**Flagellar hook-associated protein 2 (fliD), Bacillus subtilis**

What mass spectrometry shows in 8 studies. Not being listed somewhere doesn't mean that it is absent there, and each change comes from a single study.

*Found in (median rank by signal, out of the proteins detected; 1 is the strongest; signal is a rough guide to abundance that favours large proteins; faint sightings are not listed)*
- pellicle biofilm | #1300 of 2500 (1 study)
- cultured cells | #1100 of 1700 (7 studies, 230 to 1500)

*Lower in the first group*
- Bacillus subtilis cultures grown in LB medium at 37 °C | 60 min at 54 °C vs before heat shock, ymcA deletion | 3.4x (n=3)
- pellicle biofilm of Bacillus subtilis NCIB 3610 | 20 h vs 8 h of biofilm growth | 4.6x (n=3)